# Oryza sativa OsJ_20460 (25.3 kDa vesicle transport protein)

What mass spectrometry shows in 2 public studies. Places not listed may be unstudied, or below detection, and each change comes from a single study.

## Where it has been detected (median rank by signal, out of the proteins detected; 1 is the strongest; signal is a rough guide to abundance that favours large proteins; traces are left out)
* seed — #1400 of 6000 (1 study)
* leaf — #3800 of 7700 (2 studies, 3600 to 4100)

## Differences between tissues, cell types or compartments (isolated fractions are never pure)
* Oryza sativa | seed vs leaf | 3.3x higher (n=3)